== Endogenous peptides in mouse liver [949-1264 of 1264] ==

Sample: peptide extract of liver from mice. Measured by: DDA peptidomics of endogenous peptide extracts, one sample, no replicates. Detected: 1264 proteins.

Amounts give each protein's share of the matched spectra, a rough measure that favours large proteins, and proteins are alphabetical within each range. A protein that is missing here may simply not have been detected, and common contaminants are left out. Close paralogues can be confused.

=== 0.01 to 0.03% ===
Gene	Accession
A0A2S0DFG4	A0A2S0DFG4
Aarsd1	Q3THG9
Abcb11	Q9QY30
Acp2	P24638
Adarb1	Q91ZS8
Agmat	A2AS89
Agt	P11859
Ahsg	P29699
Akr1b1	P45376
Akr1b10	Q8BIV6
Ampd2	Q9DBT5
Ap1g1	P22892
Ap2a2	P17427
Ap3b2	Q9JME5
Ap3d1	O54774
Ap3m1	Q9JKC8
Apoo	Q9DCZ4
Arhgef1	Q61210
Arpc5	Q9CPW4
Arpin	Q9D0A3
Arsb	P50429
Aspscr1	Q8VBT9
Atp5pd	Q9DCX2
Atp6v1g1	Q9CR51
Babam2	Q8K3W0
Bin1	O08539
Bltp3b	A2RSJ4
C1qbp	O35658
C1qtnf1	Q9QXP7
C4b	P01029
C8a	Q8K182
Cdc26	Q99JP4
Cdo1	P60334
Cfl2	P45591
Chmp1b1	Q99LU0
Chmp2a	Q9DB34
Ciapin1	Q8WTY4
Cisd1	Q91WS0
Clasp2	Q8BRT1
Cnn2	Q08093
Cpne1	Q8C166
Cpox	P36552
Csde1	Q91W50
Csnk2a1	Q60737
Ctnna1	P26231
Cyp2j5	O54749
Cyp4f13	Q99KY6
Cyrib	Q921M7
Dctn1	O08788
Dhx9	O70133
Dpysl2	O08553
Echdc1	Q9D9V3
Edf1	Q9JMG1
Eefsec	Q9JHW4
Eif1b	Q9CXU9
Eif3b	Q8JZQ9
Elovl2	Q9JLJ4
Eno3	P21550
Etnppl	Q8BWU8
Ezr	P26040
Fabp5	Q05816
Fcer1g	P20491
Fcgrt	Q61559
Fh	P97807
Fis1	Q9CQ92
Fkbp2	P45878
Fn3krp	Q8K274
Gamt	O35969
Gnao1	P18872
Gnpda2	Q9CRC9
Got1	P05201
Gpat4	Q8K2C8
Gpld1	O70362
Gypc	Q78HU7
H2bc18	Q64525
Hacd2	Q9D3B1
Hint1	P70349
Hnrnpul2	Q00PI9
Hp1bp3	Q3TEA8
Hsd17b2	P51658
Idua	P48441
Ints5	Q8CHT3
Isoc1	Q91V64
Ivd	Q9JHI5
Jpt1	P97825
Krtcap2	Q5RL79
Kyat3	Q71RI9
Lcmt1	A2RTH5
Ldlrap1	Q8C142
Lonp1	Q8CGK3
Lpgat1	Q91YX5
Mapk1ip1	Q9D7G9
Mcts1	Q9DB27
Me1	P06801
Micos13	Q8R404
Mif	P34884
Mocs1	Q5RKZ7
Mrpl19	Q9D338
Mrpl43	Q99N89
Mrpl9	Q99N94
Mup11	P04938
Napa	Q9DB05
Napsa	O09043
Naxd	Q9CZ42
Ndufa3	Q9CQ91
Ndufb5	Q9CQH3
Ndufs4	Q9CXZ1
Nemf	Q8CCP0
Neu1	O35657
Npl	Q9DCJ9
Nqo1	Q64669
Nt5dc1	Q8C5P5
Nub1	P54729
Nucks1	Q80XU3
Pcdh1	F7BJK1
Pcmt1	P23506
Pdcd5	P56812
Pdcd6ip	Q9WU78
Pgd	Q9DCD0
Pgls	Q9CQ60
Plpbp	Q9Z2Y8
Poglut3	G5E897
Ppfibp2	O35711
Prkcsh	O08795
Ptgr3	Q8BGC4
Raly	Q64012
Rdx	P26043
Rnf213	E9Q555
Rplp2	P99027
Rps21	Q9CQR2
Sbf1	Q6ZPE2
Sdr39u1	Q5M8N4
Septin9	Q80UG5
Serp1	Q9Z1W5
Serpina1a	P07758
Sf3b4	Q8QZY9
Slc10a1	O08705
Slc16a1	P53986
Slco1b2	Q9JJL3
Smpdl3a	P70158
Snrpe	P62305
Snx1	Q9WV80
Spr	Q64105
Srp14	P16254
Syngr2	O55101
Tdrd7	Q8K1H1
Tex264	E9Q137
Tln1	P26039
Tmem41b	Q8K1A5
Tmsb15l	Q8C0W0
Tpm3-rs7	D3Z2H9
Trappc1	Q5NCF2
Trim14	Q8BVW3
Trmt112	Q9DCG9
Trpc4ap	Q9JLV2
Tstd1	E9PY03
Tut1	Q8R3F9
Txnl1	Q8CDN6
Ubp1	Q811S7
Ufm1	P61961
Uggt1	Q6P5E4
Ugp2	Q91ZJ5
Uroc1	Q8VC12
Utp6	Q8VCY6
Vars1	Q9Z1Q9
Vps26b	Q8C0E2
Vps4a	Q8VEJ9
Wdr7	Q920I9

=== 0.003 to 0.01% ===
Gene	Accession
Abce1	P61222
Abcg2	Q7TMS5
Acacb	E9Q4Z2
Acadsb	Q9DBL1
Acot12	Q9DBK0
Acox2	Q9QXD1
Adh4	Q9QYY9
Afg3l2	Q8JZQ2
Agps	Q8C0I1
Akr7a2	Q8CG76
Ank1	Q02357
Ap2b1	Q9DBG3
Apex1	P28352
Arl3	Q9WUL7
Bad	Q61337
Bag3	Q9JLV1
Bri3bp	Q8BXV2
C1qtnf5	Q8K479
Capns1	O88456
Casp3	P70677
Cbln4	Q8BME9
Ccs	Q9WU84
Cct3	P80318
Cct4	P80315
Chchd4	Q8VEA4
Cnn3	Q9DAW9
Col18a1	P39061
Cplane1	Q8CE72
Cpn1	Q9JJN5
Csrp3	P50462
Ctnnb1	Q02248
Cyp2c67	Q569X9
Dap3	Q9ER88
Ddb1	Q3U1J4
Dennd5b	A2RSQ0
Dhdh	Q9DBB8
Dlg1	Q811D0
Efhd2	Q9D8Y0
Eif2b4	Q61749
Eif3h	Q91WK2
Eif3j1	Q3UGC7
Eif4b	Q8BGD9
Elavl1	P70372
Emc10	Q3TAS6
Eppk1	Q8R0W0
Eps8l2	Q99K30
Erbin	Q80TH2
Exoc3l2	D3YUP5
Fgg	Q8VCM7
Fhod1	Q6P9Q4
Gcn1	E9PVA8
Ggact	Q923B0
Glb1	P23780
Glo1	Q9CPU0
H1-0	P10922
Hexb	P20060
Hexim1	Q8R409
Hip1r	Q9JKY5
Hsp90aa1	P07901
Ide	Q9JHR7
Khdrbs1	Q60749
Lancl2	Q9JJK2
Lasp1	Q61792
Ldah	Q8BVA5
Lpp	Q8BFW7
Magix	Q4KL35
Mb	P04247
Mcrip2	Q9CQB2
Micu1	Q8VCX5
Mpp1	P70290
Mrpl22	Q8BU88
Mrpl54	Q9CPW3
Mrps23	Q8VE22
Mtarc1	Q9CW42
Mthfsd	Q3URQ7
Mtss1	Q8R1S4
Myg1	Q9JK81
Myo1c	Q9WTI7
Nadk2	Q8C5H8
Nat2	P50295
Naxe	Q8K4Z3
Ncoa5	Q91W39
Ndufb2	Q9CPU2
Nfs1	Q9Z1J3
Nmnat1	Q9EPA7
Nono	Q99K48
Ociad2	Q9D8W7
Oxa1l	Q8BGA9
Pbld1	Q9DCG6
Pck1	Q9Z2V4
Pcmtd2	Q8BHD8
Pdha1	P35486
Picalm	Q7M6Y3
Polr3d	Q91WD1
Ppfibp1	Q8C8U0
Ppp1r14a	Q91VC7
Ppp1r2	Q9DCL8
Prdx5	P99029
Psma7	Q9Z2U0
Psmb1	O09061
Psmc1	P62192
Psmd4	O35226
Ptpn11	P35235
Pura	P42669
Rab21	P35282
Rac1	P63001
Rad21	Q61550
Rap1a	P62835
Raph1	F2Z3U3
Rasa1	E9PYG6
Rnaset2b	C0HKG6
Rpl24	Q8BP67
Rufy2	Q8R4C2
S100a13	P97352
Sarnp	Q9D1J3
Septin7	O55131
Serpinh1	P19324
Sf3b5	Q923D4
Shmt2	Q9CZN7
Slc2a2	P14246
Slc35d1	A2AKQ0
Sltm	Q8CH25
Sntb1	Q99L88
Snx33	Q4VAA7
Snx5	Q9D8U8
Sptan1	P16546
Ssr3	Q9DCF9
Stt3b	Q3TDQ1
Sumo2	P61957
Tamm41	Q3TUH1
Tbrg4	Q91YM4
Tgm2	P21981
Thrsp	Q62264
Timm29	Q8BGX2
Tomm70	Q9CZW5
Trp53rkb	Q543M9
Ube2n	P61089
Ube2v2	Q9D2M8
Ufl1	Q8CCJ3
Uqcrc1	Q9CZ13
Wars1	P32921
Wdfy2	Q8BUB4
Xylb	Q3TNA1
Yipf6	Q8BR70
Ywhae	P62259
Ywhag	P61982
Ywhaz	P63101
Zfyve1	Q810J8